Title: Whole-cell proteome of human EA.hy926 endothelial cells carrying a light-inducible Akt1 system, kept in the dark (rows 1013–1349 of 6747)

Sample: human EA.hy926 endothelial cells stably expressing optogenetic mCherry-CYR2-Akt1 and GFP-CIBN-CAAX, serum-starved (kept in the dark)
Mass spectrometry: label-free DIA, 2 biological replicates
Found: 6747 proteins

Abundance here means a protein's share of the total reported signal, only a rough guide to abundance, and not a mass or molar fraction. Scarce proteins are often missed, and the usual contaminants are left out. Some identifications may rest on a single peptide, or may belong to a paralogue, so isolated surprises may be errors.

1013. SNX2 Sorting nexin-2 [O60749] [180 ppm]
1014. AIMP2 Aminoacyl tRNA synthase complex-interacting multifunctional protein 2 [Q13155] [180 ppm]
1015. HPCAL1 Hippocalcin-like protein 1 [P37235] [180 ppm]
1016. NAXE NAD(P)H-hydrate epimerase [Q8NCW5] [180 ppm]
1017. HSPA4L Heat shock 70 kDa protein 4L [O95757] [180 ppm]
1018. RNPEP Aminopeptidase B [Q9H4A4] [180 ppm]
1019. CCDC124 Coiled-coil domain-containing protein 124 [Q96CT7] [180 ppm]
1020. POFUT1 GDP-fucose protein O-fucosyltransferase 1 [Q9H488] [180 ppm]
1021. VARS1 Valine--tRNA ligase [P26640] [180 ppm]
1022. GFPT2 Glutamine--fructose-6-phosphate aminotransferase [isomerizing] 2 [O94808] [180 ppm]
1023. BAG3 BAG family molecular chaperone regulator 3 [O95817] [180 ppm]
1024. FAM98B Protein FAM98B [Q52LJ0] [180 ppm]
1025. IDH3A Isocitrate dehydrogenase [NAD] subunit alpha, mitochondrial [P50213] [180 ppm]
1026. SFXN1 Sideroflexin-1 [Q9H9B4] [180 ppm]
1027. MT1X Metallothionein-1X [P80297] [180 ppm]
1028. OXSR1 Serine/threonine-protein kinase OSR1 [O95747] [180 ppm]
1029. COX7A2 Cytochrome c oxidase subunit 7A2, mitochondrial [P14406] [180 ppm]
1030. UMPS Uridine 5'-monophosphate synthase [P11172] [180 ppm]
1031. SH3GL1 Endophilin-A2 [Q99961] [180 ppm]
1032. ITGA3 Integrin alpha-3 [P26006] [180 ppm]
1033. ZC3H15 Zinc finger CCCH domain-containing protein 15 [Q8WU90] [180 ppm]
1034. PREP Prolyl endopeptidase [P48147] [180 ppm]
1035. ILK Scaffold protein ILK [Q13418] [180 ppm]
1036. CNPY2 Protein canopy homolog 2 [Q9Y2B0] [180 ppm]
1037. SH3KBP1 SH3 domain-containing kinase-binding protein 1 [Q96B97] [180 ppm]
1038. SART3 Spliceosome associated factor 3, U4/U6 recycling protein [Q15020] [180 ppm]
1039. MTDH Protein LYRIC [Q86UE4] [180 ppm]
1040. PSMD7 26S proteasome non-ATPase regulatory subunit 7 [P51665] [180 ppm]
1041. PGM2 Phosphopentomutase [Q96G03] [180 ppm]
1042. SRSF10 Serine/arginine-rich splicing factor 10 [O75494] [180 ppm]
1043. P4HA1 Prolyl 4-hydroxylase subunit alpha-1 [P13674] [170 ppm]
1044. SGTA Small glutamine-rich tetratricopeptide repeat-containing protein alpha [O43765] [170 ppm]
1045. SSR4 Translocon-associated protein subunit delta [P51571] [170 ppm]
1046. UBE2Z Ubiquitin-conjugating enzyme E2 Z [Q9H832] [170 ppm]
1047. RAVER1 Ribonucleoprotein PTB-binding 1 [Q8IY67] [170 ppm]
1048. PSMD14 26S proteasome non-ATPase regulatory subunit 14 [O00487] [170 ppm]
1049. BZW1 eIF5-mimic protein 2 [Q7L1Q6] [170 ppm]
1050. SEC23IP SEC23-interacting protein [Q9Y6Y8] [170 ppm]
1051. CMC1 COX assembly mitochondrial protein homolog [Q7Z7K0] [170 ppm]
1052. NOMO1 BOS complex subunit NOMO1 [Q15155] [170 ppm]
1053. RPL14 Large ribosomal subunit protein eL14 [P50914] [170 ppm]
1054. RPL37A Large ribosomal subunit protein eL43 [P61513] [170 ppm]
1055. BLMH Bleomycin hydrolase [Q13867] [170 ppm]
1056. ARPC1B Actin-related protein 2/3 complex subunit 1B [O15143] [170 ppm]
1057. RPN2 Dolichyl-diphosphooligosaccharide--protein glycosyltransferase subunit 2 [P04844] [170 ppm]
1058. HMGB3 High mobility group protein B3 [O15347] [170 ppm]
1059. UBL5 Ubiquitin-like protein 5 [Q9BZL1] [170 ppm]
1060. TRMT112 Multifunctional methyltransferase subunit TRM112-like protein [Q9UI30] [170 ppm]
1061. RBMS2 RNA-binding motif, single-stranded-interacting protein 2 [Q15434] [170 ppm]
1062. IPO9 Importin-9 [Q96P70] [170 ppm]
1063. COPZ1 Coatomer subunit zeta-1 [P61923] [170 ppm]
1064. PSME3 Proteasome activator complex subunit 3 [P61289] [170 ppm]
1065. TBCB Tubulin-folding cofactor B [Q99426] [170 ppm]
1066. PRXL2A Peroxiredoxin-like 2A [Q9BRX8] [170 ppm]
1067. ANKRD28 Serine/threonine-protein phosphatase 6 regulatory ankyrin repeat subunit A [O15084] [170 ppm]
1068. CCAR1 Cell division cycle and apoptosis regulator protein 1 [Q8IX12] [170 ppm]
1069. BCCIP BRCA2 and CDKN1A-interacting protein [Q9P287] [170 ppm]
1070. LUC7L2 Putative RNA-binding protein Luc7-like 2 [Q9Y383] [170 ppm]
1071. MGST1 Microsomal glutathione S-transferase 1 [P10620] [170 ppm]
1072. QKI KH domain-containing RNA-binding protein QKI [Q96PU8] [170 ppm]
1073. CMAS N-acylneuraminate cytidylyltransferase [Q8NFW8] [170 ppm]
1074. TWF1 Twinfilin-1 [Q12792] [170 ppm]
1075. CSTF2T Cleavage stimulation factor subunit 2 tau variant [Q9H0L4] [170 ppm]
1076. DHX15 ATP-dependent RNA helicase DHX15 [O43143] [170 ppm]
1077. DDX23 Probable ATP-dependent RNA helicase DDX23 [Q9BUQ8] [170 ppm]
1078. CUL4B Cullin-4B [Q13620] [170 ppm]
1079. COX6C Cytochrome c oxidase subunit 6C [P09669] [170 ppm]
1080. GYG1 Glycogenin-1 [P46976] [170 ppm]
1081. FDPS Farnesyl pyrophosphate synthase [P14324] [170 ppm]
1082. SOD1 Superoxide dismutase [Cu-Zn] [P00441] [170 ppm]
1083. CHD4 Chromodomain-helicase-DNA-binding protein 4 [Q14839] [170 ppm]
1084. TMA7 Translation machinery-associated protein 7 [Q9Y2S6] [170 ppm]
1085. SNRPF Small nuclear ribonucleoprotein F [P62306] [170 ppm]
1086. CD2BP2 CD2 antigen cytoplasmic tail-binding protein 2 [O95400] [170 ppm]
1087. L3HYPDH Trans-3-hydroxy-L-proline dehydratase [Q96EM0] [170 ppm]
1088. SMS Spermine synthase [P52788] [170 ppm]
1089. DCTPP1 dCTP pyrophosphatase 1 [Q9H773] [170 ppm]
1090. ACO2 Aconitate hydratase, mitochondrial [Q99798] [170 ppm]
1091. NUMB Protein numb homolog [P49757] [170 ppm]
1092. AP2S1 AP-2 complex subunit sigma [P53680] [170 ppm]
1093. DDX6 Probable ATP-dependent RNA helicase DDX6 [P26196] [170 ppm]
1094. HSD17B4 Peroxisomal multifunctional enzyme type 2 [P51659] [160 ppm]
1095. HNRNPH2 Heterogeneous nuclear ribonucleoprotein H2 [P55795] [160 ppm]
1096. NCKAP1 Nck-associated protein 1 [Q9Y2A7] [160 ppm]
1097. DNAJB1 DnaJ homolog subfamily B member 1 [P25685] [160 ppm]
1098. SNX1 Sorting nexin-1 [Q13596] [160 ppm]
1099. NCAPH Condensin complex subunit 2 [Q15003] [160 ppm]
1100. SCP2 Sterol carrier protein 2 [P22307] [160 ppm]
1101. NT5C2 Cytosolic purine 5'-nucleotidase [P49902] [160 ppm]
1102. LDHAL6B L-lactate dehydrogenase A-like 6B [Q9BYZ2] [160 ppm]
1103. PPP1CB Serine/threonine-protein phosphatase PP1-beta catalytic subunit [P62140] [160 ppm]
1104. CYB5R3 NADH-cytochrome b5 reductase 3 [P00387] [160 ppm]
1105. UBE2D2 Ubiquitin-conjugating enzyme E2 D2 [P62837] [160 ppm]
1106. SERPINB8 Serpin B8 [P50452] [160 ppm]
1107. PDLIM4 PDZ and LIM domain protein 4 [P50479] [160 ppm]
1108. ATP5PF ATP synthase peripheral stalk subunit F6, mitochondrial [P18859] [160 ppm]
1109. FIP1L1 Pre-mRNA 3'-end-processing factor FIP1 [Q6UN15] [160 ppm]
1110. NSUN2 RNA cytosine C(5)-methyltransferase NSUN2 [Q08J23] [160 ppm]
1111. HACD3 Very-long-chain (3R)-3-hydroxyacyl-CoA dehydratase 3 [Q9P035] [160 ppm]
1112. USP39 Ubiquitin carboxyl-terminal hydrolase 39 [Q53GS9] [160 ppm]
1113. MRPL45 Large ribosomal subunit protein mL45 [Q9BRJ2] [160 ppm]
1114. CIAPIN1 Anamorsin [Q6FI81] [160 ppm]
1115. MAGOHB Protein mago nashi homolog 2 [Q96A72] [160 ppm]
1116. REXO2 Oligoribonuclease, mitochondrial [Q9Y3B8] [160 ppm]
1117. SARS1 Serine--tRNA ligase, cytoplasmic [P49591] [160 ppm]
1118. SYNPO Synaptopodin [Q8N3V7] [160 ppm]
1119. AIFM1 Apoptosis-inducing factor 1, mitochondrial [O95831] [160 ppm]
1120. CPNE8 Copine-8 [Q86YQ8] [160 ppm]
1121. GNG12 Guanine nucleotide-binding protein G(I)/G(S)/G(O) subunit gamma-12 [Q9UBI6] [160 ppm]
1122. ASPH Aspartyl/asparaginyl beta-hydroxylase [Q12797] [160 ppm]
1123. TMEM63B Mechanosensitive cation channel TMEM63B [Q5T3F8] [160 ppm]
1124. LPCAT2 Lysophosphatidylcholine acyltransferase 2 [Q7L5N7] [160 ppm]
1125. UTP20 Small subunit processome component 20 homolog [O75691] [160 ppm]
1126. NPLOC4 Nuclear protein localization protein 4 homolog [Q8TAT6] [160 ppm]
1127. TIMP3 Metalloproteinase inhibitor 3 [P35625] [160 ppm]
1128. MRPL23 Large ribosomal subunit protein uL23m [Q16540] [160 ppm]
1129. TIGAR Fructose-2,6-bisphosphatase TIGAR [Q9NQ88] [160 ppm]
1130. UBE2L6 Ubiquitin/ISG15-conjugating enzyme E2 L6 [O14933] [160 ppm]
1131. IDH1 Isocitrate dehydrogenase [NADP] cytoplasmic [O75874] [160 ppm]
1132. MAP2K1 Dual specificity mitogen-activated protein kinase kinase 1 [Q02750] [160 ppm]
1133. PDAP1 28 kDa heat- and acid-stable phosphoprotein [Q13442] [160 ppm]
1134. PPP2R2A Serine/threonine-protein phosphatase 2A 55 kDa regulatory subunit B alpha isoform [P63151] [160 ppm]
1135. PPM1G Protein phosphatase 1G [O15355] [160 ppm]
1136. ARL8B ADP-ribosylation factor-like protein 8B [Q9NVJ2] [160 ppm]
1137. SRP14 Signal recognition particle 14 kDa protein [P37108] [160 ppm]
1138. COMT Catechol O-methyltransferase [P21964] [160 ppm]
1139. PES1 Pescadillo homolog [O00541] [160 ppm]
1140. GPHN Gephyrin [Q9NQX3] [160 ppm]
1141. TXNRD2 Thioredoxin reductase 2, mitochondrial [Q9NNW7] [160 ppm]
1142. PALM2AKAP2 PALM2-AKAP2 fusion protein [Q9Y2D5] [160 ppm]
1143. PMM2 Phosphomannomutase 2 [O15305] [160 ppm]
1144. BTF3L4 Transcription factor BTF3 homolog 4 [Q96K17] [160 ppm]
1145. ATP2A2 Sarcoplasmic/endoplasmic reticulum calcium ATPase 2 [P16615] [150 ppm]
1146. ANP32E Acidic leucine-rich nuclear phosphoprotein 32 family member E [Q9BTT0] [150 ppm]
1147. ATAD3A ATPase family AAA domain-containing protein 3A [Q9NVI7] [150 ppm]
1148. CDK2AP1/CDK2AP2 Cyclin-dependent kinase 2-associated protein 1 [O14519] [150 ppm]
1149. PCBP3 Poly(rC)-binding protein 3 [P57721] [150 ppm]
1150. LMO7 LIM domain only protein 7 [Q8WWI1] [150 ppm]
1151. THOC2 THO complex subunit 2 [Q8NI27] [150 ppm]
1152. PPP3CB Serine/threonine-protein phosphatase 2B catalytic subunit beta isoform [P16298] [150 ppm]
1153. SAFB Scaffold attachment factor B1 [Q15424] [150 ppm]
1154. SAMHD1 Deoxynucleoside triphosphate triphosphohydrolase SAMHD1 [Q9Y3Z3] [150 ppm]
1155. TOMM22 Mitochondrial import receptor subunit TOM22 homolog [Q9NS69] [150 ppm]
1156. KTN1 Kinectin [Q86UP2] [150 ppm]
1157. SEC23A Protein transport protein Sec23A [Q15436] [150 ppm]
1158. SEPTIN11 Septin-11 [Q9NVA2] [150 ppm]
1159. MRPS7 Small ribosomal subunit protein uS7m [Q9Y2R9] [150 ppm]
1160. BCLAF1 Bcl-2-associated transcription factor 1 [Q9NYF8] [150 ppm]
1161. AP2M1 AP-2 complex subunit mu [Q96CW1] [150 ppm]
1162. RAB21 Ras-related protein Rab-21 [Q9UL25] [150 ppm]
1163. BPGM Bisphosphoglycerate mutase [P07738] [150 ppm]
1164. CSNK2A1 Casein kinase II subunit alpha [P68400] [150 ppm]
1165. NEK9 Serine/threonine-protein kinase Nek9 [Q8TD19] [150 ppm]
1166. RCN2 Reticulocalbin-2 [Q14257] [150 ppm]
1167. SEC61B Protein transport protein Sec61 subunit beta [P60468] [150 ppm]
1168. NEK7 Serine/threonine-protein kinase Nek7 [Q8TDX7] [150 ppm]
1169. TCERG1 Transcription elongation regulator 1 [O14776] [150 ppm]
1170. PRKAR2A cAMP-dependent protein kinase type II-alpha regulatory subunit [P13861] [150 ppm]
1171. PFDN6 Prefoldin subunit 6 [O15212] [150 ppm]
1172. CPPED1 Serine/threonine-protein phosphatase CPPED1 [Q9BRF8] [150 ppm]
1173. CORO1B Coronin-1B [Q9BR76] [150 ppm]
1174. DNAJC8 DnaJ homolog subfamily C member 8 [O75937] [150 ppm]
1175. GDI1 Rab GDP dissociation inhibitor alpha [P31150] [150 ppm]
1176. NDUFV1 NADH dehydrogenase [ubiquinone] flavoprotein 1, mitochondrial [P49821] [150 ppm]
1177. LARP1 La-related protein 1 [Q6PKG0] [150 ppm]
1178. TUBB3 Tubulin beta-3 chain [Q13509] [150 ppm]
1179. USP7 Ubiquitin carboxyl-terminal hydrolase 7 [Q93009] [150 ppm]
1180. IMPA1 Inositol monophosphatase 1 [P29218] [150 ppm]
1181. TP53I3 Quinone oxidoreductase PIG3 [Q53FA7] [150 ppm]
1182. S100A16 Protein S100-A16 [Q96FQ6] [150 ppm]
1183. NDUFA5 NADH dehydrogenase [ubiquinone] 1 alpha subcomplex subunit 5 [Q16718] [150 ppm]
1184. UGGT1 UDP-glucose:glycoprotein glucosyltransferase 1 [Q9NYU2] [150 ppm]
1185. CST3 Cystatin-C [P01034] [150 ppm]
1186. DCTN1 Dynactin subunit 1 [Q14203] [150 ppm]
1187. CBFB Core-binding factor subunit beta [Q13951] [150 ppm]
1188. LRPAP1 Alpha-2-macroglobulin receptor-associated protein [P30533] [150 ppm]
1189. TFAM Transcription factor A, mitochondrial [Q00059] [150 ppm]
1190. RSL1D1 Ribosomal L1 domain-containing protein 1 [O76021] [150 ppm]
1191. ABCE1 ATP-binding cassette sub-family E member 1 [P61221] [150 ppm]
1192. PBDC1 Protein PBDC1 [Q9BVG4] [150 ppm]
1193. TPP1 Tripeptidyl-peptidase 1 [O14773] [150 ppm]
1194. AP2A1 AP-2 complex subunit alpha-1 [O95782] [150 ppm]
1195. CMBL Carboxymethylenebutenolidase homolog [Q96DG6] [150 ppm]
1196. ARPC3 Actin-related protein 2/3 complex subunit 3 [O15145] [150 ppm]
1197. PNPO Pyridoxine-5'-phosphate oxidase [Q9NVS9] [150 ppm]
1198. ATP6V1E1 V-type proton ATPase subunit E 1 [P36543] [150 ppm]
1199. FAM120A Constitutive coactivator of PPAR-gamma-like protein 1 [Q9NZB2] [150 ppm]
1200. CPNE3 Copine-3 [O75131] [150 ppm]
1201. SUMO1 Small ubiquitin-related modifier 1 [P63165] [150 ppm]
1202. NAGK N-acetyl-D-glucosamine kinase [Q9UJ70] [150 ppm]
1203. KLC1 Kinesin light chain 1 [Q07866] [150 ppm]
1204. PFAS Phosphoribosylformylglycinamidine synthase [O15067] [150 ppm]
1205. LIMD1 LIM domain-containing protein 1 [Q9UGP4] [150 ppm]
1206. SAE1 SUMO-activating enzyme subunit 1 [Q9UBE0] [150 ppm]
1207. C11orf98 Uncharacterized protein C11orf98 [E9PRG8] [150 ppm]
1208. UBE2E3 Ubiquitin-conjugating enzyme E2 E3 [Q969T4] [150 ppm]
1209. TMED9 Transmembrane emp24 domain-containing protein 9 [Q9BVK6] [150 ppm]
1210. PPIF Peptidyl-prolyl cis-trans isomerase F, mitochondrial [P30405] [150 ppm]
1211. GSTK1 Glutathione S-transferase kappa 1 [Q9Y2Q3] [150 ppm]
1212. MRPS22 Small ribosomal subunit protein mS22 [P82650] [150 ppm]
1213. LRRC47 Leucine-rich repeat-containing protein 47 [Q8N1G4] [140 ppm]
1214. DDX42 ATP-dependent RNA helicase DDX42 [Q86XP3] [140 ppm]
1215. ABI3 ABI gene family member 3 [Q9P2A4] [140 ppm]
1216. CAVIN2 Caveolae-associated protein 2 [O95810] [140 ppm]
1217. NCBP1 Nuclear cap-binding protein subunit 1 [Q09161] [140 ppm]
1218. TRIM47 E3 ubiquitin-protein ligase TRIM47 [Q96LD4] [140 ppm]
1219. RELA Transcription factor p65 [Q04206] [140 ppm]
1220. GAR1 H/ACA ribonucleoprotein complex subunit 1 [Q9NY12] [140 ppm]
1221. RAD50 DNA repair protein RAD50 [Q92878] [140 ppm]
1222. EMD Emerin [P50402] [140 ppm]
1223. SAR1B Small COPII coat GTPase SAR1B [Q9Y6B6] [140 ppm]
1224. TMOD3 Tropomodulin-3 [Q9NYL9] [140 ppm]
1225. SURF4 Surfeit locus protein 4 [O15260] [140 ppm]
1226. PLBD2 Putative phospholipase B-like 2 [Q8NHP8] [140 ppm]
1227. DCTN3 Dynactin subunit 3 [O75935] [140 ppm]
1228. SMAP Small acidic protein [O00193] [140 ppm]
1229. EIF4EBP1 Eukaryotic translation initiation factor 4E-binding protein 1 [Q13541] [140 ppm]
1230. DECR1 2,4-dienoyl-CoA reductase [(3E)-enoyl-CoA-producing], mitochondrial [Q16698] [140 ppm]
1231. ACAT2 Acetyl-CoA acetyltransferase, cytosolic [Q9BWD1] [140 ppm]
1232. KHDRBS3 KH domain-containing, RNA-binding, signal transduction-associated protein 3 [O75525] [140 ppm]
1233. CDH5 Cadherin-5 [P33151] [140 ppm]
1234. SNX12 Sorting nexin-12 [Q9UMY4] [140 ppm]
1235. FAHD1 Oxaloacetate tautomerase FAHD1, mitochondrial [Q6P587] [140 ppm]
1236. AP3S1 AP-3 complex subunit sigma-1 [Q92572] [140 ppm]
1237. SCFD1 Sec1 family domain-containing protein 1 [Q8WVM8] [140 ppm]
1238. ZC3H14 Zinc finger CCCH domain-containing protein 14 [Q6PJT7] [140 ppm]
1239. WASF2 Actin-binding protein WASF2 [Q9Y6W5] [140 ppm]
1240. DENR Density-regulated protein [O43583] [140 ppm]
1241. EPB41L1 Band 4.1-like protein 1 [Q9H4G0] [140 ppm]
1242. ARHGEF1 Rho guanine nucleotide exchange factor 1 [Q92888] [140 ppm]
1243. RHEB GTP-binding protein Rheb [Q15382] [140 ppm]
1244. HDAC2 Histone deacetylase 2 [Q92769] [140 ppm]
1245. SCCPDH Saccharopine dehydrogenase-like oxidoreductase [Q8NBX0] [140 ppm]
1246. NUBP1 Cytosolic Fe-S cluster assembly factor NUBP1 [P53384] [140 ppm]
1247. PYCR1 Pyrroline-5-carboxylate reductase 1, mitochondrial [P32322] [140 ppm]
1248. THOC3 THO complex subunit 3 [Q96J01] [140 ppm]
1249. FKBP2 Peptidyl-prolyl cis-trans isomerase FKBP2 [P26885] [140 ppm]
1250. NUBP2 Cytosolic Fe-S cluster assembly factor NUBP2 [Q9Y5Y2] [140 ppm]
1251. GSTZ1 Maleylacetoacetate isomerase [O43708] [140 ppm]
1252. PRPSAP1 Phosphoribosyl pyrophosphate synthase-associated protein 1 [Q14558] [140 ppm]
1253. LSM7 U6 snRNA-associated Sm-like protein LSm7 [Q9UK45] [140 ppm]
1254. GMFB Glia maturation factor beta [P60983] [140 ppm]
1255. CYC1 Cytochrome c1, heme protein, mitochondrial [P08574] [140 ppm]
1256. MACF1 Microtubule-actin cross-linking factor 1, isoforms 1/2/3/4/5 [Q9UPN3] [140 ppm]
1257. PDCD6 Programmed cell death protein 6 [O75340] [140 ppm]
1258. MRPL22 Large ribosomal subunit protein uL22m [Q9NWU5] [140 ppm]
1259. CHCHD2 Coiled-coil-helix-coiled-coil-helix domain-containing protein 2 [Q9Y6H1] [140 ppm]
1260. VRK1 Serine/threonine-protein kinase VRK1 [Q99986] [140 ppm]
1261. MDN1 Midasin [Q9NU22] [140 ppm]
1262. PEA15 Astrocytic phosphoprotein PEA-15 [Q15121] [140 ppm]
1263. SPCS3 Signal peptidase complex subunit 3 [P61009] [140 ppm]
1264. SNRNP40 U5 small nuclear ribonucleoprotein 40 kDa protein [Q96DI7] [140 ppm]
1265. SLIRP SRA stem-loop-interacting RNA-binding protein, mitochondrial [Q9GZT3] [140 ppm]
1266. BOP1 Ribosome biogenesis protein BOP1 [Q14137] [140 ppm]
1267. MAGEB2 Melanoma-associated antigen B2 [O15479] [140 ppm]
1268. MTA2 Metastasis-associated protein MTA2 [O94776] [140 ppm]
1269. DAP3 Small ribosomal subunit protein mS29 [P51398] [140 ppm]
1270. PNPT1 Polyribonucleotide nucleotidyltransferase 1, mitochondrial [Q8TCS8] [140 ppm]
1271. CAMK2D Calcium/calmodulin-dependent protein kinase type II subunit delta [Q13557] [140 ppm]
1272. NDUFB10 NADH dehydrogenase [ubiquinone] 1 beta subcomplex subunit 10 [O96000] [140 ppm]
1273. LETM1 Mitochondrial proton/calcium exchanger protein [O95202] [140 ppm]
1274. SNRPC U1 small nuclear ribonucleoprotein C [P09234] [140 ppm]
1275. NCAPD2 Condensin complex subunit 1 [Q15021] [140 ppm]
1276. SYNJ2BP Synaptojanin-2-binding protein [P57105] [140 ppm]
1277. DDX47 Probable ATP-dependent RNA helicase DDX47 [Q9H0S4] [140 ppm]
1278. PSMD5 26S proteasome non-ATPase regulatory subunit 5 [Q16401] [140 ppm]
1279. CTNNBL1 Beta-catenin-like protein 1 [Q8WYA6] [140 ppm]
1280. PPP4C Serine/threonine-protein phosphatase 4 catalytic subunit [P60510] [130 ppm]
1281. EIF4E Eukaryotic translation initiation factor 4E [P06730] [130 ppm]
1282. EIF5 Eukaryotic translation initiation factor 5 [P55010] [130 ppm]
1283. FAHD2A Oxaloacetate tautomerase FAHD2A, mitochondrial [Q96GK7] [130 ppm]
1284. THOC1 THO complex subunit 1 [Q96FV9] [130 ppm]
1285. AGPS Alkyldihydroxyacetonephosphate synthase, peroxisomal [O00116] [130 ppm]
1286. MAGED2 Melanoma-associated antigen D2 [Q9UNF1] [130 ppm]
1287. LAMTOR1 Ragulator complex protein LAMTOR1 [Q6IAA8] [130 ppm]
1288. MRPL17 Large ribosomal subunit protein bL17m [Q9NRX2] [130 ppm]
1289. AP3B1 AP-3 complex subunit beta-1 [O00203] [130 ppm]
1290. ADI1 Acireductone dioxygenase [Q9BV57] [130 ppm]
1291. GPSM1 G-protein-signaling modulator 1 [Q86YR5] [130 ppm]
1292. SLC25A11 Mitochondrial 2-oxoglutarate/malate carrier protein [Q02978] [130 ppm]
1293. ELOC Elongin-C [Q15369] [130 ppm]
1294. ACOT9 Acyl-coenzyme A thioesterase 9, mitochondrial [Q9Y305] [130 ppm]
1295. GBF1 Golgi-specific brefeldin A-resistance guanine nucleotide exchange factor 1 [Q92538] [130 ppm]
1296. LSM4 U6 snRNA-associated Sm-like protein LSm4 [Q9Y4Z0] [130 ppm]
1297. DLD Dihydrolipoyl dehydrogenase, mitochondrial [P09622] [130 ppm]
1298. LMAN1 Protein ERGIC-53 [P49257] [130 ppm]
1299. CSNK2B Casein kinase II subunit beta [P67870] [130 ppm]
1300. EDIL3 EGF-like repeat and discoidin I-like domain-containing protein 3 [O43854] [130 ppm]
1301. ACADVL Very long-chain specific acyl-CoA dehydrogenase, mitochondrial [P49748] [130 ppm]
1302. UFM1 Ubiquitin-fold modifier 1 [P61960] [130 ppm]
1303. PPME1 Protein phosphatase methylesterase 1 [Q9Y570] [130 ppm]
1304. NOP2 28S rRNA (cytosine(4447)-C(5))-methyltransferase [P46087] [130 ppm]
1305. NDUFA8 NADH dehydrogenase [ubiquinone] 1 alpha subcomplex subunit 8 [P51970] [130 ppm]
1306. LONP1 Lon protease homolog, mitochondrial [P36776] [130 ppm]
1307. FERMT2 Fermitin family homolog 2 [Q96AC1] [130 ppm]
1308. RRAS Ras-related protein R-Ras [P10301] [130 ppm]
1309. SEC11A Signal peptidase complex catalytic subunit SEC11A [P67812] [130 ppm]
1310. DYNLL1 Dynein light chain 1, cytoplasmic [P63167] [130 ppm]
1311. MAVS Mitochondrial antiviral-signaling protein [Q7Z434] [130 ppm]
1312. PRKAR2B cAMP-dependent protein kinase type II-beta regulatory subunit [P31323] [130 ppm]
1313. SAP18 Histone deacetylase complex subunit SAP18 [O00422] [130 ppm]
1314. ARPC5L Actin-related protein 2/3 complex subunit 5-like protein [Q9BPX5] [130 ppm]
1315. DDAH1 N(G),N(G)-dimethylarginine dimethylaminohydrolase 1 [O94760] [130 ppm]
1316. MANF Mesencephalic astrocyte-derived neurotrophic factor [P55145] [130 ppm]
1317. BCAR1 Breast cancer anti-estrogen resistance protein 1 [P56945] [130 ppm]
1318. LMCD1 LIM and cysteine-rich domains protein 1 [Q9NZU5] [130 ppm]
1319. ACADM Medium-chain specific acyl-CoA dehydrogenase, mitochondrial [P11310] [130 ppm]
1320. THOP1 Thimet oligopeptidase [P52888] [130 ppm]
1321. AP3D1 AP-3 complex subunit delta-1 [O14617] [130 ppm]
1322. RAB14 Ras-related protein Rab-14 [P61106] [130 ppm]
1323. NAE1 NEDD8-activating enzyme E1 regulatory subunit [Q13564] [130 ppm]
1324. SLC25A13 Electrogenic aspartate/glutamate antiporter SLC25A13, mitochondrial [Q9UJS0] [130 ppm]
1325. EIF3M Eukaryotic translation initiation factor 3 subunit M [Q7L2H7] [130 ppm]
1326. C11orf68 UPF0696 protein C11orf68 [Q9H3H3] [130 ppm]
1327. TNPO2 Transportin-2 [O14787] [130 ppm]
1328. NIBAN2 Protein Niban 2 [Q96TA1] [130 ppm]
1329. NDRG3 Protein NDRG3 [Q9UGV2] [130 ppm]
1330. PLOD3 Multifunctional procollagen lysine hydroxylase and glycosyltransferase LH3 [O60568] [130 ppm]
1331. ANXA6 Annexin A6 [P08133] [130 ppm]
1332. GEMIN4 Gem-associated protein 4 [P57678] [130 ppm]
1333. MAP1B Microtubule-associated protein 1B [P46821] [130 ppm]
1334. GIT1 ARF GTPase-activating protein GIT1 [Q9Y2X7] [130 ppm]
1335. DHRS4 Dehydrogenase/reductase SDR family member 4 [Q9BTZ2] [130 ppm]
1336. SPCS2 Signal peptidase complex subunit 2 [Q15005] [130 ppm]
1337. XPNPEP1 Xaa-Pro aminopeptidase 1 [Q9NQW7] [130 ppm]
1338. CNP 2',3'-cyclic-nucleotide 3'-phosphodiesterase [P09543] [130 ppm]
1339. NOLC1 Nucleolar and coiled-body phosphoprotein 1 [Q14978] [130 ppm]
1340. TPR Nucleoprotein TPR [P12270] [130 ppm]
1341. CRKL Crk-like protein [P46109] [130 ppm]
1342. DDX49 Probable ATP-dependent RNA helicase DDX49 [Q9Y6V7] [130 ppm]
1343. TRMT10C tRNA methyltransferase 10 homolog C [Q7L0Y3] [130 ppm]
1344. STOML2 Stomatin-like protein 2, mitochondrial [Q9UJZ1] [130 ppm]
1345. PCNT Pericentrin [O95613] [130 ppm]
1346. FXR1 RNA-binding protein FXR1 [P51114] [130 ppm]
1347. IGF2BP2 Insulin-like growth factor 2 mRNA-binding protein 2 [Q9Y6M1] [130 ppm]
1348. NUP37 Nucleoporin Nup37 [Q8NFH4] [130 ppm]
1349. GNB1 Guanine nucleotide-binding protein G(I)/G(S)/G(T) subunit beta-1 [P62873] [130 ppm]